**Mus musculus Gmpr2 GMP reductase 2 [Q99L27]**

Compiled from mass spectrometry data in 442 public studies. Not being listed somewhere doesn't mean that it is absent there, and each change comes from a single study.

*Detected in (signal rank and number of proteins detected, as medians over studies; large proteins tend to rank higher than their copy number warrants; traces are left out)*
- IMG microglial cells  #850 of 7700 (2 studies, 420 to 1300)
- microglia  #770 of 6000 (9 studies, middle half 670 to 1500)
- bone marrow inflammatory monocytes  #980 of 6700 (1 study)
- cultured microglia  #1000 of 7000 (1 study)
- nucleus pulposus  #830 of 4300 (1 study)
- mast cells  #1100 of 6600 (1 study)
- splenic red pulp macrophages  #1200 of 6400 (1 study)
- tenocytes  #1200 of 6200 (1 study)
- spinal cord macrophages  #1500 of 8400 (1 study)
- peritoneal macrophages  #1400 of 6800 (1 study)
- cancer-associated fibroblasts  #1200 of 5500 (1 study)
- γδT17 cells  #1300 of 6100 (1 study)
- blood progenitor cells  #1500 of 8300 (1 study)
- muscle  #1000 of 3500 (1 study)
- thymus  #1600 of 7800 (3 studies, 1500 to 3500)
- leukemia stem cells  #1400 of 6100 (2 studies, 950 to 1900)
- preosteoclasts  #1400 of 5600 (1 study)
- cerebrospinal fluid  #900 of 2400 (2 studies, 310 to 1500)
- AML cells  #1400 of 5600 (1 study)
- hematopoietic progenitor cells  #1600 of 6600 (1 study)
- primary neurons  #1900 of 9200 (1 study)
- RAW264.7 cells  #1400 of 5300 (3 studies, 1300 to 1600)
- thalamus  #1900 of 8800 (1 study)
- N9 microglia  #1600 of 6300 (1 study)
- thoracic aorta  #1800 of 7900 (1 study)
- dorsal root ganglion macrophages  #880 of 1900 (1 study)
- forebrain  #1800 of 7600 (1 study)
- Hoxb8-derived macrophages  #1500 of 5100 (2 studies, 1400 to 1600)
- activated splenocytes  #1600 of 5000 (1 study)
- B16-F10 cells  #1900 of 7400 (1 study)
- subcutaneous adipose tissue  #1700 of 6200 (2 studies, 940 to 2500)
- glomeruli  #2200 of 9700 (1 study)
- synovial fluid cells  #1300 of 3100 (1 study)
- visceral adipose tissue  #1800 of 6300 (2 studies, 1100 to 2500)
- Hoxb8-FL cells  #1200 of 2600 (1 study)
- pancreas  #2000 of 7400 (2 studies, 1800 to 2100)
- nucleus accumbens  #1700 of 5400 (1 study)
- astrocytes  #1900 of 6800 (2 studies, 1400 to 2500)
- peripheral nerve  #1300 of 2900 (1 study)
- forearm bone  #1900 of 6400 (1 study)
- immortalized bone marrow-derived macrophages  #1600 of 4400 (5 studies, 1200 to 2200)
- bone marrow-derived macrophages  #1700 of 5100 (11 studies, middle half 1000 to 2000)
- CD4+ T cells  #2000 of 7100 (7 studies, 1400 to 2500)
- spleen  #2000 of 6600 (11 studies, middle half 1900 to 2700)
- glomerular endothelial cells  #1600 of 4000 (1 study)
- lymph node T cells  #2100 of 7000 (1 study)
- NSC-34 cells  #2000 of 6300 (1 study)
- inhibitory forebrain neurons  #1500 of 3800 (1 study)
- cortical astrocytes  #2000 of 6500 (1 study)
- striatum  #2000 of 6100 (6 studies, 1500 to 3200)
- J774A.1 cells  #1900 of 5900 (1 study)
- bone marrow-derived macrophages (Mus musculus with Mycobacterium avium)  #1200 of 2100 (1 study)
- neuroblastoma tumor  #2300 of 8200 (2 studies, 1600 to 3000)
- induced regulatory T cells  #1600 of 3800 (1 study)
- peritoneal exudate cells  #1800 of 4700 (1 study)
- BV-2 cells  #2000 of 6200 (3 studies, 2000 to 2200)
- gonadal white adipocytes  #2300 of 7600 (1 study)
- lineage-negative bone marrow cells  #1700 of 4000 (1 study)
- kidney glomerulus  #2500 of 8800 (1 study)
- pericytes  #1900 of 5000 (1 study)
- CD8+ T cells  #2200 of 6700 (11 studies, middle half 2100 to 2700)
- epididymal white adipose tissue  #1900 of 4800 (3 studies, 1400 to 2300)
- pelvis  #2100 of 6100 (1 study)
- femur  #2100 of 6200 (1 study)
- right ventricle  #1900 of 5000 (2 studies, 1100 to 2700)
- midbrain  #2000 of 5100 (1 study)
- T cells  #2200 of 6100 (3 studies, 2200 to 2600)
- cardiac endothelial cells  #1300 of 2100 (1 study)
- bone marrow  #2400 of 7600 (2 studies, 1500 to 3400)
- spleen T cells  #1600 of 3300 (1 study)
- marginal zone B cells  #2000 of 4900 (1 study)
- blood myeloid cells  #2200 of 6000 (1 study)
- splenic marginal zone B cells  #2000 of 4900 (1 study)
- podocytes  #2100 of 5500 (2 studies, 1700 to 2400)
- aorta  #1900 of 4600 (2 studies, 1600 to 2200)
- pancreatic cancer organoids  #2000 of 5100 (1 study)
- pancreatic islets  #2400 of 7200 (4 studies, 1700 to 2600)
- hepatocytes  #2300 of 6600 (3 studies, 2200 to 4100)
- blood basophils  #1700 of 3700 (1 study)
- intestine  #2500 of 7600 (3 studies, 2200 to 4600)
- anterior presomitic mesoderm  #2500 of 7500 (1 study)
- somites  #2500 of 7500 (1 study)
- immortalized macrophages  #2000 of 4900 (1 study)
- liver sinusoidal endothelial cells  #2300 of 6500 (1 study)
- brown adipose tissue  #2100 of 5400 (4 studies, 1800 to 3000)
- LLC cells  #2100 of 5500 (1 study)
- dorsal root ganglion  #2700 of 8800 (2 studies, 2400 to 3000)
- B16 cells  #2200 of 5600 (1 study)
- peritoneal mast cells  #2000 of 4700 (1 study)
- bone marrow-derived dendritic cells  #1600 of 2900 (2 studies, 1500 to 1700)
- bEnd.3 cells  #2200 of 5300 (2 studies)
- ovary  #2500 of 6900 (2 studies)
- preMegE bone marrow progenitors  #2000 of 4200 (1 study)
- embryo head  #2600 of 7400 (1 study)
- Paneth cells  #2100 of 4600 (1 study)
- lens fiber cells  #1500 of 2300 (1 study)
- glomerulus  #2200 of 5100 (4 studies, 1400 to 4000)
- posterior presomitic mesoderm  #2600 of 7400 (1 study)
- naive CD8+ T cells  #2100 of 4700 (2 studies)
- cerebellum  #2500 of 6700 (4 studies, 2000 to 3000)
- skin fibroblasts  #2300 of 5400 (1 study)
- bone marrow neutrophils  #2000 of 4000 (3 studies, 1400 to 2600)
- kidney  #2300 of 5800 (18 studies, middle half 1900 to 2800)
- bone marrow monocytes  #2000 of 4100 (1 study)
- Paneth cells (Mus musculus with Salmonella enterica)  #2100 of 4600 (1 study)
- embryonic fibroblasts  #2500 of 6600 (16 studies, middle half 2300 to 2900)
- forebrain excitatory neurons  #2100 of 4700 (1 study)
- MutuDC cells  #2500 of 6400 (1 study)
- mesangial cells  #1900 of 3500 (1 study)
- C2C12 cells  #2500 of 6100 (2 studies, 2400 to 2500)
- small cell lung cancer cells  #2400 of 5700 (1 study)
- sciatic nerve  #2400 of 5500 (6 studies, 1400 to 3100)
- right atrium  #2400 of 5500 (2 studies, 2300 to 2600)
- cerebral cortex  #2700 of 6700 (8 studies, middle half 2200 to 3000)
- stomach  #2900 of 7700 (3 studies, 2500 to 4300)
- brain  #2500 of 5900 (27 studies, middle half 1900 to 3100)
- pluripotent stem cells  #2800 of 7000 (1 study)
- cortical cultures  #2100 of 4200 (1 study)
- cortical cultures (Mus musculus with Human alphaherpesvirus 1)  #2100 of 4100 (1 study)
- liver endothelial cells  #2100 of 4100 (1 study)
- alveolar macrophages  #2100 of 4000 (1 study)
- Th2 cells  #2900 of 7200 (2 studies, 2300 to 3400)
- MH22a cells  #2700 of 6300 (1 study)
- reticulocytes  #1700 of 2500 (1 study)
- macrophages  #2500 of 5500 (2 studies, 1600 to 3400)
- testis  #3100 of 8400 (5 studies, 2000 to 5200)
- bone marrow-derived dendritic cells (Mus musculus with Murine coronavirus)  #1700 of 2600 (1 study)
- retinal progenitor cells  #2400 of 4700 (1 study)
- neocortex  #2500 of 5100 (1 study)
- prefrontal cortex  #2600 of 5700 (2 studies, 2400 to 2800)
- MIN6 cells  #2600 of 5600 (2 studies, 1500 to 3700)
- lung  #2800 of 6300 (14 studies, middle half 1900 to 3200)
- cortical thymic epithelial cells  #1900 of 2900 (1 study)
- spinal cord  #2600 of 5400 (2 studies, 2100 to 3000)
- lung neutrophils  #2200 of 4000 (2 studies, 1900 to 2500)
- left atrium  #2500 of 5300 (2 studies, 2400 to 2700)
- cardiac outflow tract  #2800 of 6200 (1 study)
- calvaria  #2400 of 4600 (1 study)
- osteoclasts  #2100 of 3400 (1 study)
- soleus muscle  #2500 of 5100 (2 studies, 1700 to 3400)
- B cells  #2900 of 6800 (2 studies, 2700 to 3200)
- neural stem cells  #2900 of 6500 (2 studies, 1900 to 3900)
- liver  #2700 of 5700 (50 studies, middle half 2300 to 3200)
- colon (Mus musculus with Citrobacter rodentium)  #2500 of 4700 (1 study)
- head  #2800 of 5800 (1 study)
- reprogrammed hepatocytes  #2200 of 3800 (1 study)
- retina  #2800 of 6100 (5 studies, 2400 to 3300)
- AML12 cells  #2300 of 3900 (2 studies, 2100 to 2500)
- embryonic cerebral cortex  #2900 of 6200 (2 studies, 2700 to 3100)
- cytotoxic T cells  #3000 of 6600 (5 studies, 2000 to 3800)
- colon  #2600 of 4800 (5 studies, 1000 to 3500)
- naive CD4+ T cells  #2300 of 3800 (3 studies, 1900 to 2400)
- distal colon  #2900 of 6000 (1 study)
- NIH-3T3 cells  #3100 of 6800 (3 studies, 2600 to 3300)
- submandibular gland  #2300 of 3900 (1 study)
- cortical GFP-negative cells  #2100 of 3200 (1 study)
- activated B cells  #3300 of 7800 (2 studies, 3200 to 3500)
- calvarial osteoblasts  #2600 of 4800 (1 study)
- sublingual gland  #2400 of 3900 (1 study)
- spinal cord neural stem cells  #2800 of 5400 (1 study)
- Ba/F3 cells  #2800 of 5300 (2 studies, 2600 to 3000)
- preCFU-E bone marrow progenitors  #2600 of 4400 (1 study)
- hippocampus  #2700 of 5000 (23 studies, middle half 2200 to 3300)
- cardiomyocytes  #2900 of 5800 (2 studies, 2100 to 3800)
- bone marrow pro/pre-B cells  #2500 of 4200 (1 study)
- hypothalamus  #3100 of 6200 (4 studies, 2100 to 3300)
- quadriceps muscle  #2500 of 4000 (1 study)
- natural killer cells  #2700 of 4600 (2 studies, 2300 to 3000)
- spinal cord stem cell cultures  #2800 of 4900 (1 study)
- small intestine  #3300 of 6900 (1 study)
- spleen B cells  #3000 of 5900 (2 studies, 2800 to 3300)
- Hoxb8 progenitor cells  #2800 of 4800 (1 study)
- activated CD4+ T cells  #2700 of 4600 (2 studies, 2400 to 3100)
- subcutaneous white adipose tissue  #3100 of 5900 (2 studies, 2100 to 4100)
- T-cell blasts  #2600 of 4100 (1 study)
- left ventricle  #2800 of 4900 (3 studies, 1100 to 2900)
- cecum  #2600 of 4200 (1 study)
- proximal colon  #3100 of 5900 (1 study)
- BMA3.1A7 cells  #3000 of 5500 (1 study)
- pancreatic epithelial cells  #3000 of 5400 (1 study)
- heart left ventricle  #2800 of 4600 (2 studies, 2600 to 2900)
- lung fibroblasts  #3400 of 7100 (1 study)
- heart  #2800 of 4700 (10 studies, middle half 2300 to 3000)
- neural retina  #3300 of 6200 (2 studies, 3200 to 3400)
- ileum  #3300 of 6100 (1 study)
- cortico-hippocampal neurons  #2600 of 3800 (1 study)
- large intestine  #3600 of 7300 (1 study)
- hepatoma cells  #3900 of 8600 (1 study)
- CLU177 cells  #2700 of 4100 (1 study)
- embryonic stem cells  #3200 of 5700 (10 studies, middle half 2900 to 3600)
- Th17 cells  #2900 of 4600 (2 studies, 1700 to 4100)
- kidney tubules  #3300 of 6100 (2 studies, 3100 to 3600)
- adipose tissue  #3500 of 6500 (1 study)
- ML-1 cells  #3600 of 7000 (1 study)
- gastruloids  #3100 of 5000 (1 study)
- cortical neurons (Mus musculus with West Nile virus)  #3000 of 4800 (1 study)
- embryo  #3300 of 5700 (1 study)
- spermatogonia  #3400 of 5900 (2 studies, 2300 to 4500)
- corpus callosum  #3100 of 5100 (2 studies, 2800 to 3400)
- Neuro-2a cells  #3800 of 7200 (2 studies, 3100 to 4500)
- lung tumor  #3400 of 5500 (1 study)
- MEF cells  #3300 of 5100 (1 study)
- brain endothelial cells  #3400 of 5500 (3 studies, 1000 to 3600)
- cortical neurons  #3500 of 5800 (6 studies, 2600 to 4000)
- mIMCD-3 cells  #3300 of 5100 (2 studies, 3200 to 3400)
- dentate gyrus  #3200 of 4700 (1 study)
- Hepa 1-6 cells  #3700 of 6100 (2 studies, 2500 to 4800)
- CGR8 cells  #3700 of 6000 (1 study)
- spermatocytes  #4000 of 7000 (1 study)
- hippocampal neurons  #4100 of 7300 (2 studies, 4100 to 4200)
- skeletal muscle  #3900 of 6500 (3 studies, 420 to 4400)
- round spermatids  #4100 of 7000 (1 study)
- gonadal adipose tissue  #4000 of 6400 (1 study)
- fibroblasts  #4000 of 6400 (2 studies, 3300 to 4700)
- LM3 cells  #3900 of 5800 (1 study)
- pancreatic cancer cells  #4300 of 7100 (1 study)
- colon epithelium (Mus musculus with Citrobacter rodentium)  #4200 of 6300 (1 study)
- colon epithelial cells  #4500 of 7300 (2 studies)
- primary myoblasts  #4100 of 6000 (1 study)
- diaphragm  #4200 of 6100 (1 study)
- E0771 cells  #4200 of 6000 (1 study)
- muscle stem cells  #4500 of 6900 (1 study)

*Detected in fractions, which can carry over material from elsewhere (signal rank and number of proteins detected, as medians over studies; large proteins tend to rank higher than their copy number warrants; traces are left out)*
- hippocampus, cytosol  #920 of 7800 (1 study)
- cerebral cortex, cytosol  #1100 of 8200 (1 study)
- bone marrow, cytoplasm  #1400 of 7300 (1 study)
- hippocampus, synaptosomes  #1900 of 8100 (1 study)
- kidney, nuclear extract  #1700 of 7200 (1 study)
- lung, nuclear extract  #2000 of 7400 (1 study)
- cerebral cortex, synaptosomes  #2100 of 8100 (1 study)
- striatum, synaptosomes  #2100 of 7800 (1 study)
- brain microvessels, microvascular fragments  #2400 of 9100 (1 study)
- bone marrow, membranes  #2400 of 8900 (1 study)

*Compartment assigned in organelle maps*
- cytoplasm  liver
- cytosol  RAW264.7 cells

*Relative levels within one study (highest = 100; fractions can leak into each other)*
- right atrium 100, left atrium 84, right ventricle 57, left ventricle 48
- microglia 100, cultured microglia 40, BV-2 cells 12
- dorsal root ganglion 100, sciatic nerve 92, dorsal spinal cord 84, paw skin 46
- fractions of neural stem cells: cytosol 100, whole 46, nucleus 16
- fractions of 4T1 cells: small extracellular vesicles 100, large extracellular vesicles 94, 2800 g pellet 64, blebbisomes 41, down to motile vesicles 26

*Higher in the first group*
- secreted proteins in concentrated culture supernatant of mouse 9091 pancreatic cancer cells | trametinib plus nintedanib (3 days) vs untreated | 2× (n=3)
- secreted proteins in concentrated culture supernatant of mouse 9091 pancreatic cancer cells | trametinib plus nintedanib (7 days) vs untreated | 1.6× (n=3)
- whole aorta of Srf-floxed mice treated with tamoxifen | smooth muscle Srf knockout vs Cre-negative control | 1.6× (n=6)
- sorted CD45-intermediate B220-intermediate IgM-negative pro- and pre-B cell precursors from bone marrow of mice | leukemia with homozygous mutant IL7R vs control pro/pre-B cells | 1.8× (n=3)
- interscapular brown adipose tissue of mice | high-fat diet vs normal chow diet | 2.1× (n=4)
- mouse embryonic fibroblasts and early iPSC colonies during reprogramming with Yamanaka factors | day 3 vs day 0 of reprogramming, wild-type | 2.1× (n=3)
- mouse embryonic stem cells (E14TG2a) differentiated towards epiblast-like cells | 72 h of epiblast-like cell induction vs untreated | 1.9× (n=4)
- mouse E14Tg2a embryonic stem cells | serum/LIF steady state vs 2iL ground state | 1.6× (n=3)
- mouse E14Tg2a embryonic stem cells | 2iL to serum/LIF for 7 days vs 2iL | 1.7× (n=3)
- heart tissue of mice | heterozygous Chchd10 mutant knock-in vs wild type | 1.9× (n=4)
- cytoplasmic fraction of livers from 3-month-old C57BL/6 mice | hepatocyte-specific Atg7 knockout vs control | 2.5×
- serum-free conditioned medium of mouse RAW264.7 macrophage cells | DMXAA (4 h) vs DMSO | 3.1× (n=3)

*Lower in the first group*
- primary B cells from mouse lymph nodes, activated in culture | LPS + IL-4 stimulation vs naive | 2× (n=3)
- primary B cells from mouse lymph nodes | activated vs naive | 1.8× (n=3)
- cultured mouse cells with mutant ZNG1 vs cultured mouse cells with wild-type ZNG1 | ZNG1 mutant vs wild type, both with Beng50 | 1.6× (n=4)
- mouse embryonic fibroblasts and early iPSC colonies during reprogramming with Yamanaka factors | CYLD-deficient vs wild-type, day 3 of reprogramming | 1.5× (n=3)
- mouse embryonic fibroblasts and early iPSC colonies during reprogramming with Yamanaka factors | CYLD-deficient vs wild-type, day 4 of reprogramming | 1.9× (n=3)
- cultured mouse keratinocytes co-cultured with dermal fibroblasts | Foxn1 overexpression vs GFP control, both in normoxia | 11×
- cultured mouse keratinocytes co-cultured with dermal fibroblasts | Foxn1 overexpression vs GFP control, both in hypoxia | 10×
- mouse embryonic fibroblast (MEF) cells | osmotic stress (sucrose 450 mosm/L, 24 h) vs control medium, both mock transfected | 3.6× (n=5)
- mouse embryonic fibroblast (MEF) cells | osmotic stress (sucrose 450 mosm/L, 24 h) vs control medium, both Bpgm knockdown | 3.2× (n=5)
- sorted male germ cells from mouse testis | zygotene vs leptotene spermatocytes | 1.6× (n=3)

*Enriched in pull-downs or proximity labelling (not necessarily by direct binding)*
- anti-GR ChIP pull-downs from mouse embryonic fibroblasts | anti-GR pull-down vs IgG pull-down, in wild-type cells | quantified only in wild-type GR (n=3)
- anti-HA pull-downs from immortalized mouse embryonic fibroblasts | LysoTag lysosome IP vs mock IP, wild-type VPS35 | 11× (n=6)
- streptavidin pull-downs of APEX2-biotinylated proteins from the striatum of adult mice with Anxa1-Cre-targeted dopamine axons | Anxa1-Cre APEX2 pull-down vs Cre-negative control, Lrrk2 G2019S vehicle | 7× (n=3)

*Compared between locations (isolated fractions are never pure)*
- extracellular vesicles from mouse 4T1 breast cancer cells | MoVes vs small EVs | 3.3× lower (n=3)
- extracellular vesicles from mouse 4T1 breast cancer cells | MoVes vs large EVs | 4.1× lower (n=3)
- Mus musculus nuclear extract | kidney vs liver, ZT4 | 1.8× higher (n=3)
- Mus musculus nuclear extract | kidney vs liver, ZT10 | 3.1× higher (n=3)
- heart tissue of mice | left atrium vs left ventricle | 1.7× higher (n=3)
- Mus musculus | liver vs brain | 1.4× lower (n=2)
- Mus musculus nuclear extract | lung vs liver, ZT7 | 1.5× higher (n=3)
- Mus musculus | mesangial cells vs endothelial cells | 1.7× lower (n=5)
- mouse neural stem cells | nucleus vs whole cell input | 2.8× lower (n=4)
- mouse neural stem cells | nucleus vs cytosol | 6× lower (n=4)
- Mus musculus | preCFU-E vs preMegE, both wild type | 1.7× lower (n=3)
- heart tissue of mice | right atrium vs right ventricle | 1.7× higher (n=3)
- Mus musculus T-cell blasts | exosomes vs parental cell lysate | 7× higher (n=3)

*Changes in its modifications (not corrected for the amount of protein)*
- S347 phosphorylation (Q99L27): mouse Ba/F3 pro-B cells expressing JAK2 | JAK2 V617F vs wild-type JAK2, both untreated | quantified only in V617F untreated (n=4)